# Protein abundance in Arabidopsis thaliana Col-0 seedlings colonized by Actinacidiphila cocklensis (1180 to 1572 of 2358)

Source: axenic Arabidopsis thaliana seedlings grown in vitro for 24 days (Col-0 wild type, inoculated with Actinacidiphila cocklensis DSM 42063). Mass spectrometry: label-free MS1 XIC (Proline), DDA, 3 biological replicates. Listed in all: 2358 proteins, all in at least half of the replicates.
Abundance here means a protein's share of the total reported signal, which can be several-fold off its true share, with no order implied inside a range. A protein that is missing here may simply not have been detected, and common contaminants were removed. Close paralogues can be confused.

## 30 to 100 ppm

| gene name | protein name |
| --- | --- |
| AAE15 | Long-chain-fatty-acid--[acyl-carrier-protein] ligase AEE15, chloroplastic |
| AATP1 | ADP,ATP carrier protein 1, chloroplastic |
| AATP2 | ADP,ATP carrier protein 2, chloroplastic |
| ABC1K1 | Protein ACTIVITY OF BC1 COMPLEX KINASE 1, chloroplastic |
| ABC1K3 | Protein ACTIVITY OF BC1 COMPLEX KINASE 3, chloroplastic |
| ABCB28 | ABC transporter B family member 28 |
| ABCE2 | ABC transporter E family member 2 |
| ABCI6 | ABC transporter I family member 6, chloroplastic |
| ABCI7 | Protein ABCI7, chloroplastic |
| ACBP6 | Acyl-CoA-binding domain-containing protein 6 |
| ACLA-1 | ATP-citrate synthase alpha chain protein 1 |
| ACR12 | ACT domain-containing protein ACR12 |
| ACX3 | Acyl-coenzyme A oxidase 3, peroxisomal |
| ACX4 | Acyl-coenzyme A oxidase 4, peroxisomal |
| ADF2 | Actin-depolymerizing factor 2 |
| AGAL3 | Alpha-galactosidase 3 |
| AGP31 | Non-classical arabinogalactan protein 31 |
| AGT2 | Alanine--glyoxylate aminotransferase 2 homolog 1, mitochondrial |
| AIG2B | Protein AIG2 B |
| AIP1-2 | Actin-interacting protein 1-2 |
| AK1 | Aspartokinase 1, chloroplastic |
| AKHSDH1 | Bifunctional aspartokinase/homoserine dehydrogenase 1, chloroplastic |
| AKHSDH2 | Bifunctional aspartokinase/homoserine dehydrogenase 2, chloroplastic |
| ALB3 | Inner membrane protein ALBINO3, chloroplastic |
| ALDH10A9 | Aminoaldehyde dehydrogenase ALDH10A9, peroxisomal |
| ALDH12A1 | Delta-1-pyrroline-5-carboxylate dehydrogenase 12A1, mitochondrial |
| ALEU | Thiol protease aleurain |
| AMC4 | Metacaspase-4 |
| AMI1 | Amidase 1 |
| ANN2 | Annexin D2 |
| APG3 | Peptide chain release factor APG3, chloroplastic |
| APP1 | Aminopeptidase P1 |
| ARGAH1 | Arginase 1, mitochondrial |
| ASN3 | Asparagine synthetase [glutamine-hydrolyzing] 3 |
| ASNAP2 | Alpha-soluble NSF attachment protein 2 |
| ASPG1 | Protein ASPARTIC PROTEASE IN GUARD CELL 1 |
| At1g01080 | RNA-binding (RRM/RBD/RNP motifs) family protein |
| At1g01800 | NAD(P)-binding Rossmann-fold superfamily protein |
| At1g06760 | Histone H1.1 |
| At1g12010 | 1-aminocyclopropane-1-carboxylate oxidase 3 |
| At1g18060 | unknown protein |
| At1g18070 | Translation elongation factor EF1A/initiation factor IF2gamma family protein |
| At1g18270 | ketose-bisphosphate aldolase class-II family protein |
| At1g21670 | LOCATED IN: cell wall, plant-type cell wall |
| At1g21680 | DPP6 N-terminal domain-like protein |
| At1g22410 | Class-II DAHP synthetase family protein |
| At1g23130 | Polyketide cyclase/dehydrase and lipid transport superfamily protein |
| At1g27090 | glycine-rich protein |
| At1g30630 | Coatomer subunit epsilon-1 |
| At1g33600 | Leucine-rich repeat (LRR) family protein |
| At1g42960 | expressed protein localized to the inner membrane of the chloroplast. |
| At1g43560 | Thioredoxin Y2, chloroplastic |
| At1g47710 | Serpin-ZX |
| At1g49750 | Leucine-rich repeat (LRR) family protein |
| At1g52360 | Coatomer subunit beta'-2 |
| At1g54220 | Dihydrolipoyllysine-residue acetyltransferase component 3 of pyruvate dehydrogenase complex, mitochondrial |
| At1g58270 | TRAF-like family protein |
| At1g63660 | GMP synthase (glutamine-hydrolyzing), putative / glutamine amidotransferase, putative |
| At1g70820 | phosphoglucomutase, putative / glucose phosphomutase, putative |
| At1g72550 | Phenylalanine--tRNA ligase beta subunit, cytoplasmic |
| At1g73230 | Nascent polypeptide-associated complex subunit beta |
| At1g74260 | Probable phosphoribosylformylglycinamidine synthase, chloroplastic/mitochondrial |
| At1g78140 | Uncharacterized methyltransferase At1g78140, chloroplastic |
| At2g17340 | Damage-control phosphatase At2g17340 |
| At2g21160 | Translocon-associated protein subunit alpha |
| At2g21250 | NAD(P)-linked oxidoreductase superfamily protein |
| At2g21530 | SMAD/FHA domain-containing protein |
| At2g21620 | Adenine nucleotide alpha hydrolases-like superfamily protein |
| At2g21870 | Probable ATP synthase 24 kDa subunit, mitochondrial |
| At2g25970 | KH domain-containing protein |
| At2g30695 | FUNCTIONS IN: molecular_function unknown |
| At2g34040 | Apoptosis inhibitory protein 5 (API5) |
| At2g35010 | Thioredoxin O1, mitochondrial |
| At2g37690 | phosphoribosylaminoimidazole carboxylase, putative / AIR carboxylase, putative |
| At2g39080 | NAD(P)-binding Rossmann-fold superfamily protein |
| At2g40290 | Eukaryotic translation initiation factor 2 subunit alpha homolog |
| At2g40660 | Nucleic acid-binding, OB-fold-like protein |
| At2g44050 | 6,7-dimethyl-8-ribityllumazine synthase, chloroplastic |
| At3g02760 | Histidine--tRNA ligase, cytoplasmic |
| At3g02770 | Putative 4-hydroxy-4-methyl-2-oxoglutarate aldolase 1 |
| At3g04600 | Tryptophan--tRNA ligase, cytoplasmic |
| At3g07470 | Protein of unknown function, DUF538 |
| At3g07670 | Rubisco methyltransferase family protein |
| At3g08943 | ARM repeat superfamily protein |
| At3g11400 | eukaryotic translation initiation factor 3G1 |
| At3g11780 | MD-2-related lipid recognition domain-containing protein / ML domain-containing protein |
| At3g13860 | Chaperonin CPN60-like 2, mitochondrial |
| At3g17020 | Adenine nucleotide alpha hydrolases-like superfamily protein |
| At3g20370 | TRAF-like family protein |
| At3g26720 | Alpha-mannosidase At3g26720 |
| At3g43540 | Protein of unknown function (DUF1350) |
| At3g44330 | INVOLVED IN: protein processing |
| At3g47000 | Glycosyl hydrolase family protein |
| At3g53180 | glutamate-ammonia ligases |
| At4g00165 | Putative lipid-binding protein At4g00165 |
| At4g02580 | NADH dehydrogenase [ubiquinone] flavoprotein 2, mitochondrial |
| At4g09040 | RNA-binding (RRM/RBD/RNP motifs) family protein |
| At4g10300 | RmlC-like cupins superfamily protein |
| At4g10320 | Isoleucine--tRNA ligase, cytoplasmic |
| At4g13360 | 3-hydroxyisobutyryl-CoA hydrolase-like protein 3, mitochondrial |
| At4g15545 | Uncharacterized protein At4g15545 |
| At4g17830 | Acetylornithine deacetylase |
| At4g20840 | Berberine bridge enzyme-like 21 |
| At4g25900 | Galactose mutarotase-like superfamily protein |
| At4g26870 | Aspartate--tRNA ligase 1, cytoplasmic |
| At4g26910 | Dihydrolipoyllysine-residue succinyltransferase component of 2-oxoglutarate dehydrogenase complex 2, mitochondrial |
| At4g27585 | SPFH/Band 7/PHB domain-containing membrane-associated protein family |
| At4g27700 | Rhodanese-like domain-containing protein 14, chloroplastic |
| At4g29120 | Probable 3-hydroxyisobutyrate dehydrogenase-like 1, mitochondrial |
| At4g30140 | GDSL esterase/lipase At4g30140 |
| At4g31480 | Coatomer subunit beta-1 |
| At4g33760 | Aspartate--tRNA ligase, chloroplastic/mitochondrial |
| At4g35360 | Pantothenate kinase |
| At4g36195 | Serine carboxypeptidase S28 family protein |
| At4g37550 | Acetamidase/Formamidase family protein |
| At5g01650 | Tautomerase/MIF superfamily protein |
| At5g07340 | Calnexin homolog 2 |
| At5g08300 | Succinate--CoA ligase [ADP-forming] subunit alpha-1, mitochondrial |
| At5g08530 | NADH dehydrogenase [ubiquinone] flavoprotein 1, mitochondrial |
| At5g13980 | Probable alpha-mannosidase At5g13980 |
| At5g16400 | Thioredoxin F2, chloroplastic |
| At5g17000 | Zinc-binding dehydrogenase family protein |
| At5g17530 | phosphoglucosamine mutase family protein |
| At5g19370 | Rhodanese-like/PpiC domain-containing protein 12, chloroplastic |
| At5g24690 | Protein of unknown function (DUF3411) |
| At5g26710 | Glutamate--tRNA ligase, cytoplasmic |
| At5g36230 | ARM repeat superfamily protein |
| At5g46580 | Pentatricopeptide repeat-containing protein At5g46580, chloroplastic |
| At5g48480 | Uncharacterized protein At5g48480 |
| At5g51010 | Rubredoxin-like superfamily protein |
| At5g52840 | Probable NADH dehydrogenase [ubiquinone] 1 alpha subcomplex subunit 5, mitochondrial |
| At5g55070 | Dihydrolipoyllysine-residue succinyltransferase component of 2-oxoglutarate dehydrogenase complex 1, mitochondrial |
| At5g64250 | Aldolase-type TIM barrel family protein |
| At5g64460 | Phosphoglycerate mutase-like protein 1 |
| At5g65840 | Thioredoxin superfamily protein |
| At5g66090 | unknown protein |
| ATHX | Thioredoxin X, chloroplastic |
| ATX1 | Copper transport protein ATX1 |
| BAM2 | Beta-amylase 2, chloroplastic |
| BAM3 | Beta-amylase 3, chloroplastic |
| BG2 | Glucan endo-1,3-beta-glucosidase, acidic isoform |
| BGLU42 | Beta-glucosidase 42 |
| BSD2 | Protein BUNDLE SHEATH DEFECTIVE 2, chloroplastic |
| BTF3 | Basic transcription factor 3 |
| CAD7 | Cinnamyl alcohol dehydrogenase 7 |
| CAP1 | Cyclase-associated protein 1 |
| CCB1 | Protein COFACTOR ASSEMBLY OF COMPLEX C SUBUNIT B CCB1, chloroplastic |
| CCD4 | Probable carotenoid cleavage dioxygenase 4, chloroplastic |
| CCOAOMT1 | Caffeoyl-CoA O-methyltransferase 1 |
| CGR2 | Probable pectin methylesterase CGR2 |
| CHI1 | Chalcone--flavanone isomerase 1 |
| CHL | Chloroplastic lipocalin |
| CJD1 | Protein CHLOROPLAST J-LIKE DOMAIN 1, chloroplastic |
| clpP1 | Chloroplastic ATP-dependent Clp protease proteolytic subunit 1 |
| COPT5 | Copper transporter 5 |
| CPFTSY | Cell division protein FtsY homolog, chloroplastic |
| CPK3 | Calcium-dependent protein kinase 3 |
| CPN10 | 10 kDa chaperonin, mitochondrial |
| CRR6 | Protein CHLORORESPIRATORY REDUCTION 6, chloroplastic |
| CSY2 | Citrate synthase 2, peroxisomal |
| CXE12 | Probable carboxylesterase 12 |
| CYC1-2 | Cytochrome c1 2, heme protein, mitochondrial |
| CYCLASE1 | Cyclase-like protein 1 |
| CYN | Cyanate hydratase |
| CYP19-4 | Peptidyl-prolyl cis-trans isomerase CYP19-4 |
| CYP20-1 | Peptidyl-prolyl cis-trans isomerase CYP20-1 |
| CYP28 | Peptidyl-prolyl cis-trans isomerase CYP28, chloroplastic |
| CYP37 | Peptidyl-prolyl cis-trans isomerase CYP37, chloroplastic |
| CYP97B3 | Cytochrome P450 97B3, chloroplastic |
| CYS4 | Cysteine proteinase inhibitor 4 |
| CYT1 | Mannose-1-phosphate guanylyltransferase 1 |
| DAAT | D-amino-acid transaminase, chloroplastic |
| DAPB1 | 4-hydroxy-tetrahydrodipicolinate reductase 1, chloroplastic |
| DEGP2 | Protease Do-like 2, chloroplastic |
| DEGP8 | Protease Do-like 8, chloroplastic |
| DHDPS2 | 4-hydroxy-tetrahydrodipicolinate synthase 2, chloroplastic |
| DHQS | 3-dehydroquinate synthase, chloroplastic |
| DHS1 | Phospho-2-dehydro-3-deoxyheptonate aldolase 1, chloroplastic |
| DJ1B | Protein DJ-1 homolog B |
| DJ1E | DJ-1 protein homolog E |
| DJA6 | Chaperone protein dnaJ A6, chloroplastic |
| DRP2A | Dynamin-2A |
| DRP2B | Dynamin-2B |
| DVR | Divinyl chlorophyllide a 8-vinyl-reductase, chloroplastic |
| EARLI1 | Lipid transfer protein EARLI 1 |
| EDD1 | Glycine--tRNA ligase, chloroplastic/mitochondrial 2 |
| EGY2 | Probable zinc metalloprotease EGY2, chloroplastic |
| EIF2B | Eukaryotic translation initiation factor 2 subunit beta |
| EMB2761 | Threonine--tRNA ligase, chloroplastic/mitochondrial 2 |
| EMB2768 | Tyrosine--tRNA ligase, chloroplastic/mitochondrial |
| ENO1 | Enolase 1, chloroplastic |
| ERF1-1 | Eukaryotic peptide chain release factor subunit 1-1 |
| ERF1-3 | Eukaryotic peptide chain release factor subunit 1-3 |
| EXL2 | Protein EXORDIUM-like 2 |
| EXL4 | Protein EXORDIUM-like 4 |
| FAH | Fumarylacetoacetase |
| FAP3 | Fatty-acid-binding protein 3, chloroplastic |
| FIB1 | rRNA 2'-O-methyltransferase fibrillarin 1 |
| FIB2 | rRNA 2'-O-methyltransferase fibrillarin 2 |
| FKBP12 | Peptidyl-prolyl cis-trans isomerase FKBP12 |
| FLA10 | Fasciclin-like arabinogalactan protein 10 |
| FLA13 | Fasciclin-like arabinogalactan protein 13 |
| FLA9 | Fasciclin-like arabinogalactan protein 9 |
| FLAP1 | FLUCTUATING-LIGHT-ACCLIMATION protein 1, chloroplastic |
| FLU | Protein FLUORESCENT IN BLUE LIGHT, chloroplastic |
| FOLD4 | Bifunctional protein FolD 4, chloroplastic |
| FTSH4 | ATP-dependent zinc metalloprotease FTSH 4, mitochondrial |
| FTSZ1 | Cell division protein FtsZ homolog 1, chloroplastic |
| FTSZ2-1 | Cell division protein FtsZ homolog 2-1, chloroplastic |
| FTSZ2-2 | Cell division protein FtsZ homolog 2-2, chloroplastic |
| G6PD1 | Glucose-6-phosphate 1-dehydrogenase 1, chloroplastic |
| GAL1 | Galactokinase |
| GAMMACAL1 | Gamma carbonic anhydrase-like 1, mitochondrial |
| GATA | Glutamyl-tRNA(Gln) amidotransferase subunit A, chloroplastic/mitochondrial |
| GC1 | Epimerase family protein SDR39U1 homolog, chloroplastic |
| GDI1 | Guanosine nucleotide diphosphate dissociation inhibitor 1 |
| GDI2 | Guanosine nucleotide diphosphate dissociation inhibitor 2 |
| GDPDL3 | Glycerophosphodiester phosphodiesterase GDPDL3 |
| GRP3S | Glycine-rich protein 3 short isoform |
| GRXS16 | Bifunctional monothiol glutaredoxin-S16, chloroplastic |
| GSTT1 | Glutathione S-transferase T1 |
| GSTZ1 | Glutathione S-transferase Z1 |
| GWD3 | Phosphoglucan, water dikinase, chloroplastic |
| HCF101 | Fe-S cluster assembly factor HCF101, chloroplastic |
| HEME1 | Uroporphyrinogen decarboxylase 1, chloroplastic |
| HINT1 | Adenylylsulfatase HINT1 |
| HISN1A | ATP phosphoribosyltransferase 1, chloroplastic |
| HO1 | Heme oxygenase 1, chloroplastic |
| HOZ | Non-canonical heme oxygenase HOZ, chloroplastic |
| HPR2 | Glyoxylate/hydroxypyruvate reductase A HPR2 |
| HS1 | Stress-response A/B barrel domain-containing protein HS1 |
| HSP70-17 | Heat shock 70 kDa protein 17 |
| HXK2 | Hexokinase-2 |
| IF3-2 | Translation initiation factor IF3-2, chloroplastic |
| IGMT4 | Indole glucosinolate O-methyltransferase 4 |
| IMPA1 | Importin subunit alpha-1 |
| ISPE | 4-diphosphocytidyl-2-C-methyl-D-erythritol kinase, chloroplastic |
| ISS1 | Aromatic aminotransferase ISS1 |
| KAB1 | Probable voltage-gated potassium channel subunit beta |
| KAS2 | 3-oxoacyl-[acyl-carrier-protein] synthase II, chloroplastic |
| KAT5 | 3-ketoacyl-CoA thiolase 5, peroxisomal |
| KEA2 | K(+) efflux antiporter 2, chloroplastic |
| KIN14A | Kinesin-like protein KIN-14A |
| KPNB1 | Importin subunit beta-1 |
| KTI4 | Kunitz trypsin inhibitor 4 |
| LACS6 | Long chain acyl-CoA synthetase 6, peroxisomal |
| LYSA1 | Diaminopimelate decarboxylase 1, chloroplastic |
| MAP1B | Methionine aminopeptidase 1B, chloroplastic |
| MES2 | Methylesterase 2 |
| MFP2 | Peroxisomal fatty acid beta-oxidation multifunctional protein MFP2 |
| MLP34 | MLP-like protein 34 |
| MMT1 | Methionine S-methyltransferase |
| MUR1 | GDP-mannose 4,6 dehydratase 2 |
| NAA15 | N-terminal acetyltransferase A complex auxiliary subunit NAA15 |
| NAD9 | NADH dehydrogenase [ubiquinone] iron-sulfur protein 3 |
| NADP-ME4 | NADP-dependent malic enzyme 4, chloroplastic |
| NAGK | Acetylglutamate kinase, chloroplastic |
| NAI2 | TSA1-like protein |
| ndhN | NAD(P)H-quinone oxidoreductase subunit N, chloroplastic |
| ndhU | NAD(P)H-quinone oxidoreductase subunit U, chloroplastic |
| NFS2 | Cysteine desulfurase 1, chloroplastic |
| NMT1 | Glycylpeptide N-tetradecanoyltransferase 1 |
| NMT2 | Phosphoethanolamine N-methyltransferase 2 |
| NRP1 | Nodulin-related protein 1 |
| NRS/ER | Bifunctional dTDP-4-dehydrorhamnose 3,5-epimerase/dTDP-4-dehydrorhamnose reductase |
| NUCL1 | Nucleolin 1 |
| NUDT3 | Nudix hydrolase 3 |
| OHP2 | Light-harvesting complex-like protein OHP2, chloroplastic |
| OST1B | Dolichyl-diphosphooligosaccharide--protein glycosyltransferase subunit 1B |
| OTC | Ornithine transcarbamylase, chloroplastic |
| OVA1 | Methionine--tRNA ligase, chloroplastic/mitochondrial |
| OVA3 | Glutamate--tRNA ligase, chloroplastic/mitochondrial |
| OVA4 | Tryptophan--tRNA ligase, chloroplastic/mitochondrial |
| OXP1 | 5-oxoprolinase 1 |
| P67 | Pentatricopeptide repeat-containing protein At4g16390, chloroplastic |
| PAB | Protein IN CHLOROPLAST ATPASE BIOGENESIS, chloroplastic |
| PAB1 | Proteasome subunit alpha type-2-A |
| PAP12 | Probable plastid-lipid-associated protein 12, chloroplastic |
| PAP8 | Probable plastid-lipid-associated protein 8, chloroplastic |
| PAP9 | Probable plastid-lipid-associated protein 9, chloroplastic |
| PAPP5 | Serine/threonine-protein phosphatase 5 |
| PAT1 | Anthranilate phosphoribosyltransferase, chloroplastic |
| PBD1 | Proteasome subunit beta type-2-A |
| PCS1 | Glutathione gamma-glutamylcysteinyltransferase 1 |
| PDC2 | Pyruvate decarboxylase 2 |
| PDF1B | Peptide deformylase 1B, chloroplastic/mitochondrial |
| PDIL1-4 | Protein disulfide isomerase-like 1-4 |
| PDS | 15-cis-phytoene desaturase, chloroplastic/chromoplastic |
| PER16 | Peroxidase 16 |
| PER23 | Peroxidase 23 |
| PER31 | Peroxidase 31 |
| PER33 | Peroxidase 33 |
| PER37 | Peroxidase 37 |
| PFP-BETA1 | Pyrophosphate--fructose 6-phosphate 1-phosphotransferase subunit beta 1 |
| PFP-BETA2 | Pyrophosphate--fructose 6-phosphate 1-phosphotransferase subunit beta 2 |
| PHB1 | Prohibitin-1, mitochondrial |
| PHB6 | Prohibitin-6, mitochondrial |
| PIFI | Protein POST-ILLUMINATION CHLOROPHYLL FLUORESCENCE INCREASE, chloroplastic |
| PIP | Proline iminopeptidase |
| PIP2-7 | Aquaporin PIP2-7 |
| PIP2-8 | Probable aquaporin PIP2-8 |
| PK | Pyridoxal kinase |
| PLGG1 | Plastidal glycolate/glycerate translocator 1, chloroplastic |
| PNSB1 | Photosynthetic NDH subunit of subcomplex B 1, chloroplastic |
| PNSL3 | Photosynthetic NDH subunit of lumenal location 3, chloroplastic |
| PORB | Protochlorophyllide reductase B, chloroplastic |
| PPA1 | Soluble inorganic pyrophosphatase 1 |
| PPC3-1.2 | Probable protein phosphatase 2C 20 |
| PPD4 | PsbP domain-containing protein 4, chloroplastic |
| PPD5 | PsbP domain-containing protein 5, chloroplastic |
| PRS4 | Ribose-phosphate pyrophosphokinase 4 |
| PSA3 | Photosystem I assembly factor PSA3, chloroplastic |
| PSAT2 | Phosphoserine aminotransferase 2, chloroplastic |
| PUR2 | Phosphoribosylamine--glycine ligase, chloroplastic |
| PURA1 | Transcription factor Pur-alpha 1 |
| PXM16 | Insulin-degrading enzyme-like 1, peroxisomal |
| PYD1 | Dihydropyrimidine dehydrogenase (NADP(+)), chloroplastic |
| PYR4 | Dihydroorotase, mitochondrial |
| PYRE-F | Uridine 5'-monophosphate synthase |
| RABA4B | Ras-related protein RABA4b |
| RABA5A | Ras-related protein RABA5a |
| RABB1B | Ras-related protein RABB1b |
| RABB1C | Ras-related protein RABB1c |
| RABC1 | Ras-related protein RABC1 |
| RABG3A | Ras-related protein RABG3a |
| RANBP1A | Ran-binding protein 1 homolog a |
| RANBP1C | Ran-binding protein 1 homolog c |
| RBG5 | Glycine-rich RNA-binding protein 5, mitochondrial |
| RBP45B | Polyadenylate-binding protein RBP45B |
| RD21B | Probable cysteine protease RD21B |
| REC2 | Protein REDUCED CHLOROPLAST COVERAGE 2 |
| RFNR1 | Ferredoxin--NADP reductase, root isozyme 1, chloroplastic |
| RFS2 | Probable galactinol--sucrose galactosyltransferase 2 |
| RGGB | RGG repeats nuclear RNA binding protein B |
| RH26 | DEAD-box ATP-dependent RNA helicase 26 |
| RH6 | DEAD-box ATP-dependent RNA helicase 6 |
| RPL10AC | Large ribosomal subunit protein uL1x |
| rpl23-A | Large ribosomal subunit protein uL23cz/uL23cy |
| RPL28 | Large ribosomal subunit protein bL28c |
| RPL35 | Large ribosomal subunit protein bL35c |
| RPL38A | Large ribosomal subunit protein eL38z/eL38y |
| RPN3B | 26S proteasome non-ATPase regulatory subunit 3 homolog B |
| rpoC1 | DNA-directed RNA polymerase subunit beta' |
| RPP3B | Large ribosomal subunit protein P3y |
| rps14 | Small ribosomal subunit protein uS14c |
| RTNLB1 | Reticulon-like protein B1 |
| S-ACP-DES5 | Stearoyl-[acyl-carrier-protein] 9-desaturase 5, chloroplastic |
| SAMC1 | S-adenosylmethionine carrier 1, chloroplastic/mitochondrial |
| SBT1.4 | Subtilisin-like protease SBT1.4 |
| SCPL26 | Serine carboxypeptidase-like 26 |
| SCPL8 | Serine carboxypeptidase-like 8 |
| SCY1 | Preprotein translocase subunit SCY1, chloroplastic |
| SDH6 | Succinate dehydrogenase subunit 6, mitochondrial |
| SEC13A | Protein transport protein SEC13 homolog A |
| SKL2 | Probable inactive shikimate kinase like 2, chloroplastic |
| SOX | Sulfite oxidase |
| SPP | Stromal processing peptidase, chloroplastic |
| SPPA | Serine protease SPPA, chloroplastic |
| SPS1 | Sucrose-phosphate synthase 1 |
| SQD1 | UDP-sulfoquinovose synthase, chloroplastic |
| SS1 | Starch synthase 1, chloroplastic/amyloplastic |
| SSL12 | Protein STRICTOSIDINE SYNTHASE-LIKE 12 |
| SSL9 | Protein STRICTOSIDINE SYNTHASE-LIKE 9 |
| SSU3 | 3-isopropylmalate dehydratase small subunit 3 |
| SYT1 | Synaptotagmin-1 |
| TAT | Tyrosine aminotransferase |
| TGD2 | Protein TRIGALACTOSYLDIACYLGLYCEROL 2, chloroplastic |
| TIC22 | Protein TIC 22, chloroplastic |
| TIF3D1 | Eukaryotic translation initiation factor 3 subunit D |
| TIF3I1 | Eukaryotic translation initiation factor 3 subunit I |
| TIL | Temperature-induced lipocalin-1 |
| TMN9 | Transmembrane 9 superfamily member 9 |
| TOC159 | Translocase of chloroplast 159, chloroplastic |
| TOC33 | Translocase of chloroplast 33, chloroplastic |
| TPL | Protein TOPLESS |
| TPS7 | Probable alpha,alpha-trehalose-phosphate synthase [UDP-forming] 7 |
| UBC36 | Ubiquitin-conjugating enzyme E2 36 |
| UBP12 | Ubiquitin C-terminal hydrolase 12 |
| UEV1D | Ubiquitin-conjugating enzyme E2 variant 1D |
| UGE1 | Bifunctional UDP-glucose 4-epimerase and UDP-xylose 4-epimerase 1 |
| UGT73B5 | UDP-glycosyltransferase 73B5 |
| UGT74D1 | UDP-glycosyltransferase 74D1 |
| UGT89C1 | Flavonol 7-O-rhamnosyltransferase |
| VDAC4 | Mitochondrial outer membrane protein porin 4 |
| VDE1 | Violaxanthin de-epoxidase, chloroplastic |
| VHA-F | V-type proton ATPase subunit F |
| VLN3 | Villin-3 |
| VTC4 | Inositol-phosphate phosphatase |
| WHY1 | Single-stranded DNA-binding protein WHY1, chloroplastic |
| WHY3 | Single-stranded DNA-binding protein WHY3, chloroplastic |
| XTH17 | Probable xyloglucan endotransglucosylase/hydrolase protein 17 |
| YMF19 | ATP synthase protein YMF19 |
| ZEP | Zeaxanthin epoxidase, chloroplastic |